Title: PF3D7_0409300 Methyltransferase, putative in Plasmodium falciparum

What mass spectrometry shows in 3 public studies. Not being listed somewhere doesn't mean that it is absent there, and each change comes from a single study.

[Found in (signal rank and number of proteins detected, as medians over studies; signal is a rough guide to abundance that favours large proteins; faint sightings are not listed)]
- gametocytes: rank 910 of 4300 (1 study)
- cultured cells: rank 1700 of 3800 (2 studies, 1700 to 1800)
- asexual blood stage (Plasmodium falciparum with Homo sapiens): rank 2500 of 5900 (1 study)